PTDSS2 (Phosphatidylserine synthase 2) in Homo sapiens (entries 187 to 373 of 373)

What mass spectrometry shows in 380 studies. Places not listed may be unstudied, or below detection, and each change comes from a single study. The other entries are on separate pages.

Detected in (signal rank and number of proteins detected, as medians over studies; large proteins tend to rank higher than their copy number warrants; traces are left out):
U-87 MG cells | #4700 of 7900 (2 studies)
myocardium | #4100 of 6000 (1 study)
OECM-1 cells | #4300 of 6700 (1 study)
CD8+ CAR-T cells | #4200 of 6400 (1 study)
GAMG cells | #4400 of 7000 (2 studies, 4300 to 4600)
cholangiocytes | #4600 of 7500 (1 study)
pancreas | #4200 of 6200 (3 studies, 890 to 4400)
articular chondrocytes | #4500 of 7200 (1 study)
pancreatic islets | #4500 of 6900 (1 study)
hESC-derived organoids | #4500 of 7200 (1 study)
adrenal gland | #4500 of 6900 (2 studies, 3800 to 5200)
SK-MEL-147 cells | #4800 of 8000 (1 study)
OVCAR-3 cells | #5100 of 8700 (2 studies, 4700 to 5400)
embryonic stem cells | #4900 of 8100 (4 studies, 2900 to 6400)
Hep3B2.1-7 cells | #4400 of 6600 (1 study)
SKOV3-IP1 cells | #4400 of 6300 (1 study)
HFFF-TERT fibroblasts (Homo sapiens with Human betaherpesvirus 5) | #4900 of 7800 (1 study)
VCaP cells | #4700 of 7100 (1 study)
SNU-423 cells | #4500 of 6600 (1 study)
NCI-H1568 cells | #4700 of 7200 (1 study)
A431 cells | #5000 of 8000 (2 studies, 4600 to 5300)
iPSC-derived neural cells | #5100 of 8300 (1 study)
HMy2.C1R cells | #4900 of 7700 (1 study)
Jurkat cells | #4900 of 7500 (5 studies, 3900 to 5700)
GSC456 glioblastoma stem cells | #4700 of 7000 (1 study)
kidney tubular epithelial cells | #5400 of 9200 (1 study)
iPSC-derived midbrain progenitor cells | #4600 of 6700 (1 study)
U2OS cells | #5500 of 9300 (2 studies, 5300 to 5600)
Mast97 cells | #5300 of 8700 (1 study)
hTERT RPE-1 cells | #4800 of 7100 (1 study)
leukemic stem/progenitor cells | #5000 of 7800 (1 study)
MCF7 cells | #5100 of 8000 (3 studies, 2300 to 5200)
HaCaT cells | #5300 of 8400 (3 studies, 4000 to 5300)
H441 cells | #5100 of 7700 (2 studies, 4700 to 5500)
foreskin fibroblasts | #5500 of 9000 (1 study)
prefrontal cortex | #5400 of 8500 (1 study)
THP-1 macrophages (Homo sapiens with Vaccinia virus) | #5000 of 7200 (1 study)
KYSE-270 cells | #5400 of 8300 (1 study)
Merkel cell carcinoma xenograft tumor (Homo sapiens with Mus musculus) | #6100 of 11000 (1 study)
NCI-H1975 cells | #5300 of 7900 (1 study)
KCNR cells | #5600 of 8700 (1 study)
A-498 cells | #5200 of 7400 (1 study)
LS180 cells | #6300 of 11000 (1 study)
BE(2)-C cells | #5200 of 7400 (1 study)
mobilized peripheral blood CD34+ cells | #5500 of 8300 (1 study)
SH-SY5Y cells | #6000 of 9400 (3 studies, 4200 to 6200)
LPS141 cells | #5600 of 8200 (1 study)
HEK293 Flp-In cells | #5800 of 8400 (1 study)
lentoid bodies | #5900 of 8700 (1 study)
embryoid bodies | #6200 of 9500 (1 study)
MAST109 cells | #6000 of 8700 (1 study)
MDA-MB-468 cells | #7000 of 11000 (1 study)
1321N1 cells | #7400 of 11000 (1 study)

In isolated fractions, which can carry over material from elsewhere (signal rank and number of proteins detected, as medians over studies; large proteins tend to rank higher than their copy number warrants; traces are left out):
MDA-MB-231 cells, membranes | #220 of 4300 (1 study)
HEK293T cells, SEC61b-positive ER membrane vesicles | #480 of 1700 (1 study)
K562 cells, mitochondria | #670 of 3100 (1 study)
lung adenocarcinoma cell lines, membranes | #630 of 2200 (1 study)
retinal pigment epithelium, mitochondria-enriched fraction | #990 of 4100 (1 study)
neuroblastoma xenograft, plasma membrane | #1100 of 4300 (1 study)
IMR-5 cells, plasma membrane | #1100 of 4500 (1 study)
HEK293T cells, REEP5-positive ER membrane vesicles | #1000 of 3700 (1 study)
glioblastoma cells, mitochondria-associated membranes | #1600 of 7500 (1 study)
SH-SY5Y cells, plasma membrane | #1400 of 4600 (1 study)
A549 cells, late endosomes (Homo sapiens with Influenza A virus) | #1900 of 7200 (1 study)
A549 cells, early endosomes (Homo sapiens with Influenza A virus) | #2000 of 7400 (1 study)

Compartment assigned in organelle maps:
endoplasmic reticulum | Flp-In 293 cells, MRC-5 cells, U2OS cells, HEK293 cells, SGBS adipocytes, iNeurons, A549 cells
endoplasmic reticulum, including peroxisome | HCC827 cells, NCI-H322 cells, U251 cells

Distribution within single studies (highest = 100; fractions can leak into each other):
SK-BR-3 cells 100, BT-549 cells 87, HCC1187 cells 64, MCF7 cells 60, down to HCC70 cells 45
MDA-MB-157 cells 100, CAL-51 cells 80, HCC1419 cells 64, BT-20 cells 57, down to T47D cells 43
MDA-MB-231 cells 100, HCC2157 cells 76, BT-549 cells 63, MDA-MB-453 cells 52, down to HCC1937 cells 31
697 cells 100, BE-13 cells 82, ALL-PO cells 79, ALL-SIL cells 76, down to 380 cells 42
fractions of trophectoderm stem cells: nanovesicles 100, whole 20
BLM cells 100, SK-MEL-2 cells 74, K562 cells 66, SK-MEL-147 cells 48, down to MCF7 cells 29
PANC-1 cells 100, AsPC-1 cells 58, HPAC cells 16, MIA PaCa-2 cells 9, down to SW1990 cells 7
PH5CH-LTm cells 100, HLE cells 83, PH5CM-LTb1 cells 75, Hep3B cells 74, down to SNU-387 cells 36
GIN28 cells 100, astrocytes 66, GIN31 cells 58, GIN8 cells 34
K562 cells 100, MOLM-16 cells 79, NOMO-1 cells 33
fractions of HEK293T cells: REEP5-positive ER membrane vesicles 100, microsomes 16, whole 7
fractions of HEK293T cells: SEC61b-positive ER membrane vesicles 100, microsomes 16, whole 7
fractions of MDA-MB-231 cells: motile vesicles 100, blebbisomes 56, large extracellular vesicles 49, small extracellular vesicles 31

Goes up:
dBET6-resistant vs parental [human A1847 ovarian cancer cells]: 1.9x (n=4)
thalidomide-degrader-resistant vs parental [human A1847 ovarian cancer cells]: 1.7x (n=4)
NS1 G184R vs NS1 G184 virus (dsRNA-binding mutant, F103/M106 background) [human A549 cells]: quantified only in dsRBD mutant FM G184R (n=6)
osteogenic induction for 14 days vs growth medium (day 0), mock control cells [human ASC/TERT1 adipose-derived mesenchymal stem cells carrying an empty vector]: quantified only in mock day 14 (n=3)
EBV infection (2 days) vs uninfected [primary B cells isolated from human peripheral blood and cultured]: 1.7x (n=3)
EBV infection (4 days) vs uninfected [primary B cells isolated from human peripheral blood and cultured]: 1.9x (n=3)
EBV infection (7 days) vs uninfected [primary B cells isolated from human peripheral blood and cultured]: 2x (n=3)
EBV infection (14 days) vs uninfected [primary B cells isolated from human peripheral blood and cultured]: 2.2x (n=3)
EBV infection (28 days) vs uninfected [primary B cells isolated from human peripheral blood and cultured]: 2.5x (n=3)
BT-549 triple-negative breast cancer cells vs non-tumorigenic MCF-10A cells [human BT-549 breast cancer cells vs human MCF-10A breast epithelial cells]: 4.9x (n=9)
cortical organoids (IDMA medium) vs undifferentiated iPSCs [10-week cortical organoids differentiated from human induced pluripotent stem cells vs human induced pluripotent stem cells (UCLiOO017-A-1 line)]: 2.5x (n=3)
cortical organoids (BrainPhys medium) vs undifferentiated iPSCs [10-week cortical organoids differentiated from human induced pluripotent stem cells vs human induced pluripotent stem cells (UCLiOO017-A-1 line)]: 3.4x (n=3)
rosiglitazone vs solvent control [adipocytes differentiated in culture from stromal vascular fraction cells of human subcutaneous adipose tissue]: 1.7x (n=7)
HSV-1 infection 36 h vs 0 h [human gingival fibroblasts cultured in vitro]: 1.7x (n=3)
HSV-1 infection 48 h vs 0 h [human gingival fibroblasts cultured in vitro]: 1.7x (n=3)
HSV-1 infection 72 h vs 0 h [human gingival fibroblasts cultured in vitro]: 1.9x (n=3)
gefitinib-resistant HCC827/GR vs parental HCC827 [human HCC827 lung adenocarcinoma cells]: 1.7x (n=3)
hypoxia (1% O2, 1 week) vs normoxia (21% O2) [human HEK293 wild-type cells]: 1.6x (n=3)
HNF4A DNA-binding domain deletion vs wild type, at day 16 [immature hepatocytes (day 16 of differentiation) derived from human embryonic stem cells]: 1.6x (n=4)
HCMV infection (48 h) vs mock, in wild-type cells [human HFF-1 foreskin fibroblasts]: 1.7x (n=4)
HCMV infection (72 h) vs mock, in wild-type cells [human HFF-1 foreskin fibroblasts]: 2x (n=4)
HCMV infection (72 h) vs mock, in ZAP knockout cells [human HFF-1 foreskin fibroblasts]: quantified only in KO HCMV 72h (n=4)
replicative senescent vs proliferative, both ATP-supplemented [NP-40-insoluble fraction of human IMR90 lung fibroblasts]: 1.6x (n=4)
Inflachromene (5 days) vs untreated [proliferative early-passage human IMR90 lung fibroblasts]: 1.9x (n=3)
Ngn2-induced neurons (18 days) vs hiPSCs [human hiPSC-derived Ngn2-induced neurons vs human hiPSCs]: 2.3x (n=2)
day 1 vs day 0 of neuronal differentiation [H9 human embryonic stem cells differentiating into induced neurons by NGN2 induction]: 1.4x (n=2)
day 2 vs day 0 of neuronal differentiation [H9 human embryonic stem cells differentiating into induced neurons by NGN2 induction]: 1.6x (n=2)
day 4 vs day 0 of neuronal differentiation [H9 human embryonic stem cells differentiating into induced neurons by NGN2 induction]: 1.6x (n=2)
day 6 vs day 0 of neuronal differentiation [H9 human embryonic stem cells differentiating into induced neurons by NGN2 induction]: 1.6x (n=2); this study has 3 more such comparisons
day 7 of neuronal induction vs undifferentiated iPSCs [human iPSC-derived cells carrying doxycycline-inducible NGN2, cultured feeder-free]: 1.7x (n=3)
day 14 of neuronal induction vs undifferentiated iPSCs [human iPSC-derived cells carrying doxycycline-inducible NGN2, cultured feeder-free]: 1.6x (n=3)
lesional vs non-lesional skin of psoriasis patients [laser-microdissected inner epidermis (excluding stratum corneum) of human skin biopsies]: 1.5x (n=8)
lesional psoriasis skin vs healthy control skin [laser-microdissected inner epidermis (excluding stratum corneum) of human skin biopsies]: 1.9x (n=8)
day 3 of neuronal differentiation vs undifferentiated iPSCs [human KOLF2.1J iPSCs differentiated into neurons in culture]: 1.9x (n=5)
day 7 of neuronal differentiation vs undifferentiated iPSCs [human KOLF2.1J iPSCs differentiated into neurons in culture]: 1.8x (n=5)
day 14 of neuronal differentiation vs undifferentiated iPSCs [human KOLF2.1J iPSCs differentiated into neurons in culture]: 2x (n=5)
day 5 vs day 3 of doxycycline-induced NGN3 differentiation [human NGN3-inducible iPSC-derived neurons (NGN3m line) differentiated in culture]: quantified only in Day 5 (n=3)
day 4 of differentiation vs day 0 iPSCs [human Ff-I01 iPSCs differentiated into hepatocyte-like cells in 2D culture]: 2.8x (n=2)
day 7 of differentiation vs day 0 iPSCs [human Ff-I01 iPSCs differentiated into hepatocyte-like cells in 2D culture]: 3.9x (n=3)
day 9 of differentiation vs day 0 iPSCs [human Ff-I01 iPSCs differentiated into hepatocyte-like cells in 2D culture]: 3.5x (n=3)
day 11 of differentiation vs day 0 iPSCs [human Ff-I01 iPSCs differentiated into hepatocyte-like cells in 2D culture]: 3.3x (n=3); this study has 3 more such comparisons
differentiation day 3 (72 h) vs proliferating myoblasts (day -1) [immortalized human KM155C25 skeletal muscle satellite cells]: 1.5x (n=3)
differentiation day 4 (96 h) vs proliferating myoblasts (day -1) [immortalized human KM155C25 skeletal muscle satellite cells]: 1.5x (n=3)
compound T (48 h) vs DMSO [human LNCaP cells]: 1.8x (n=3)
tamoxifen-resistant (TAMR) vs parental, both serum-starved and unstimulated [human MCF7 breast cancer cells]: 1.9x (n=3)
tamoxifen-resistant (TAMR) cells with 4-hydroxytamoxifen vs parental cells in normal medium [human MCF7 breast cancer cells]: 1.7x (n=3)
palbociclib (7 days) vs DMSO, in serum-containing medium [human MDA-MB-231 breast cancer cells]: 1.6x (n=2)
palbociclib (7 days) vs DMSO, serum-free medium for the last 24 h [human MDA-MB-231 breast cancer cells]: 1.5x (n=3)
MDA-MB-231 triple-negative breast cancer cells vs non-tumorigenic MCF-10A cells [human MDA-MB-231 breast cancer cells vs human MCF-10A breast epithelial cells]: 3.3x (n=9)
radioresistant vs parental (radiosensitive) [human MDA-MB-231 triple-negative breast cancer cells]: 1.6x (n=3)
PRLX-93936 (500 nM, 10 h) vs DMSO [human PANC-1 pancreatic cancer cells]: 1.6x (n=3)
differentiated vs undifferentiated, wild type [human SH-SY5Y neuroblastoma cells]: 2.7x (n=3)
differentiation for 10 days vs undifferentiated, wild type [human SH-SY5Y neuroblastoma cells]: 1.6x (n=3)
DON vs untreated [human U937 promonocytic cells]: 1.4x (n=3)
DON plus prostratin vs untreated [human U937 promonocytic cells]: 1.4x (n=3)
TBXT-inhibiting DARPin D4 vs control DARPin E3_5, both with non-targeting sgRNA [human UM-Chor1 chordoma cells expressing Cas9]: 1.7x (n=3)

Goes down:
RTCB knockout vs non-targeting control, both pre-treated with interferon alpha [human A549 lung adenocarcinoma cells pre-treated with interferon alpha]: 1.5x (n=4)
PRDX6 knockdown vs control siRNA [human A549 lung carcinoma cells]: quantified only in Control (n=3)
induced hepatocytes vs iPSCs, both control [induced hepatocytes differentiated from human iPSCs in culture vs human induced pluripotent stem cells]: 2.8x (n=5)
chronic BRAF-inhibitor resistant vs parental, both DMSO-treated [human K029A melanoma cells]: 1.9x (n=3)
CDS2 knockout vs control sgRNA [human K562 leukemia cells]: 1.5x (n=4)
hypoxia (1% O2) vs normoxia [mitochondria isolated from human MCF-7 cells]: 2.6x
JNJ-64619178 plus indisulam (96 h) vs DMSO [human PSN1 pancreatic cancer cells]: 2.1x (n=8)
doxycycline-induced EWSR1-FLI1 knockdown vs untreated [human RD-ES Ewing sarcoma cells with doxycycline-inducible EWSR1-FLI1 shRNA]: 1.6x (n=3)
10 µM TBBPA vs DMSO (8 days) [in vitro differentiated human SGBS adipocytes]: 1.7x (n=4)
10 µM TCBPA vs DMSO (8 days) [in vitro differentiated human SGBS adipocytes]: 1.6x (n=4)
reconditioning with whole blood vs decellularized [tissue-engineered human veins]: 1.5x (n=15)

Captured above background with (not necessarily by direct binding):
HA-SARS-CoV-2 NSP6 pull-down vs control pull-down [anti-HA pull-downs from human A549 cells expressing HA-tagged viral proteins]: quantified only in SARS2 NSP6 (n=4)
x-alk-IAA probe with UV vs without UV [neutravidin pull-downs of clicked probe-labeled proteins from human epithelial cancer cells]: quantified only in x-alk-IAA UV (n=4)
wild-type envelope pull-down vs control pull-down [anti-FLAG pull-downs from human HaCaT keratinocytes expressing FLAG-tagged dengue virus envelope protein]: 7.5x (n=3)
E273T envelope pull-down vs control pull-down [anti-FLAG pull-downs from human HaCaT keratinocytes expressing FLAG-tagged dengue virus envelope protein]: 7.6x (n=3)
wild-type iRhom2-3xHA pull-down vs GFP control [anti-HA immunoprecipitates from human HEK293 cells stably expressing GFP or HA-tagged mouse iRhom2]: quantified only in wild-type iRhom2 (n=3)
wild-type GCase pull-down vs empty vector control [anti-FLAG pull-downs from human Flp-In T-REx HEK293 cells inducibly expressing V5-FLAG-tagged GCase or empty vector]: 6.5x (n=2)
E326K GCase pull-down vs empty vector control [anti-FLAG pull-downs from human Flp-In T-REx HEK293 cells inducibly expressing V5-FLAG-tagged GCase or empty vector]: 7.4x (n=2)
L444P GCase pull-down vs empty vector control [anti-FLAG pull-downs from human Flp-In T-REx HEK293 cells inducibly expressing V5-FLAG-tagged GCase or empty vector]: 5.4x (n=2)
ARL6IP1-FAM134B heterodimer (V1-ARL6IP1/V2-FAM134B) pull-down vs Venus control [GFP-Trap pull-downs from human HEK293T cells transiently expressing split-Venus constructs]: quantified only in Heterodimer (n=3)
FAM134C homodimer pull-down vs Venus fragments alone [anti-GFP pull-downs from human HEK293T cells transiently expressing split-Venus fragments]: quantified only in FAM134C homodimer (n=3)
SFB-FAM134B pull-down vs SFB-empty pull-down, both with non-targeting siRNA [pull-downs of SFB-tagged proteins from human HEK293T cells]: quantified only in FAM134B NT (n=3)
GPER1-APEX2 proximity labelling vs APEX2-NES control [streptavidin pull-downs of biotinylated proteins from human HEK293T cells transiently expressing APEX2 fusion proteins]: 5.5x (n=3)
GPER1-APEX2 with estradiol vs APEX2-NES control [streptavidin pull-downs of biotinylated proteins from human HEK293T cells transiently expressing APEX2 fusion proteins]: 4.6x (n=3)
ER-tag anti-HA IP vs control-tag IP [human HEK293T cells expressing EMC3-mScarlet epitope-tag constructs]: quantified only in ER IP (n=3)
mEGFP-SEC22B pull-down vs mEGFP alone pull-down [GFP-Trap pull-downs from lentivirally transduced human HUVECs]: quantified only in SEC22B-GFP (n=3)
GFP-FAM134B pull-down vs GFP alone [anti-GFP pull-downs from human U2OS cells]: quantified only in FAM134B DMSO (n=3)
endocytosed biotinylated capture vs control capture, hypoxia [streptavidin pull-downs from human U87MG glioma cells]: 3.3x (n=3)

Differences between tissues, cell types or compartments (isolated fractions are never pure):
density fraction 7 (mitochondria-enriched EVs) vs fraction 4 (endo-lysosomal-enriched EVs) [extracellular vesicles isolated by density gradient from postmortem brain tissue of individuals with Alzheimer's disease]: 2.1x higher (n=8)
membrane/organelle fraction vs cytosol, resting cells [Homo sapiens CD4+ T cells]: 4.5x higher (n=3)
isolated cerebral vessels vs bulk cortical tissue [cortical brain tissue of healthy adult humans]: 3.1x higher (n=4)
immortalized HCMEC/D3 cells vs primary HBMVEC [Homo sapiens]: 1.6x lower (n=3)
microsomes vs cell lysate [human HEK293T cells expressing cleavable epitope-tagged SEC61b]: 2x higher (n=3)
MoVes vs small EVs [extracellular vesicles from human MDA-MB-231 breast cancer cells]: 3.3x higher (n=3)
nucleus vs cytosol [human neural stem cells]: 1.7x higher (n=4)

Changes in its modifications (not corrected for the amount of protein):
S16 phosphorylation (Q9BVG9): USP7 inhibitor (2 h) vs untreated [human retinal pigment epithelial cells]: 2.1x lower (n=3)
S16 phosphorylation (Q9BVG9): USP7 inhibitor (4 h) vs untreated [human retinal pigment epithelial cells]: 2.3x lower (n=2)
S16 phosphorylation (Q9BVG9): okadaic acid vs untreated [human retinal pigment epithelial cells]: 1.4x lower (n=3)
S16 phosphorylation (Q9BVG9): DYRK1B-SFB overexpression (doxycycline, 36 h) vs DYRK1B control line [human RPE1 epithelial cells]: 1.6x higher (n=2)
S16 phosphorylation (Q9BVG9): DYRK1A(WT)-SFB overexpression vs parental [human RPE-1 retinal pigment epithelial cells]: 3.1x higher (n=4)
S16 phosphorylation (Q9BVG9): kinase-dead DYRK1A(K188R)-SFB vs wild-type DYRK1A-SFB overexpression [human RPE-1 retinal pigment epithelial cells]: 3.9x lower (n=4)
S16 phosphorylation (Q9BVG9): 2 µM rosiglitazone vs solvent control [differentiated human SGBS adipocytes at day 12]: 2.7x higher (n=4)
S16 phosphorylation (Q9BVG9): LB-100 (4 µM, 12 h) vs untreated [human SW-480 colorectal adenocarcinoma cells]: 1.6x lower (n=4)
S16 phosphorylation (Q9BVG9): 10 µM L41 (72 h) vs untreated [human U251 glioblastoma cells]: 3.3x lower (n=4)
S16 phosphorylation (Q9BVG9): 10 µM ALGERNON (72 h) vs untreated [human U251 glioblastoma cells]: 1.8x lower (n=4)
S24 phosphorylation (Q9BVG9): 10% serum (10 min) vs untreated [human cardiac myocytes (HCM) in culture]: 2.3x higher (n=4)
S24 phosphorylation (Q9BVG9): 10% serum (10 min) vs untreated [human DLD-1 cells]: 3.6x higher (n=4)
S24 phosphorylation (Q9BVG9): 10% serum (10 min) vs untreated [human HaCaT cells]: 4.4x higher (n=4)
S24 phosphorylation (Q9BVG9): USP7 inhibitor (2 h) vs untreated [human retinal pigment epithelial cells]: 1.4x higher (n=3)
S24 phosphorylation (Q9BVG9): USP7 inhibitor (4 h) vs untreated [human retinal pigment epithelial cells]: 1.4x higher (n=2)
T38 phosphorylation (Q9BVG9): vvDD-IL2 vaccinia virus infection vs mock [human PANC-1 pancreatic carcinoma cells]: 1.4x higher (n=4)